**Uncharacterized protein (HVO_1130) in Haloferax volcanii**

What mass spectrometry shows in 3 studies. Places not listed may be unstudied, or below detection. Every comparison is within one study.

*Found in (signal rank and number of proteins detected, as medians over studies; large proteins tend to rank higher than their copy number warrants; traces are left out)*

  cultured cells | #1300 of 2000 (1 study)

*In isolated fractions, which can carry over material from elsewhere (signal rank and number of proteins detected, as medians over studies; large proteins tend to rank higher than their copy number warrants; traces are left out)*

  cultured cells, membranes | #520 of 2200 (1 study)

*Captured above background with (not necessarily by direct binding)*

  anti-HA pull-downs from Haloferax volcanii H26 cells; CdpA-HA pull-down vs HA vector control: quantified only in CdpA-HA (n=4)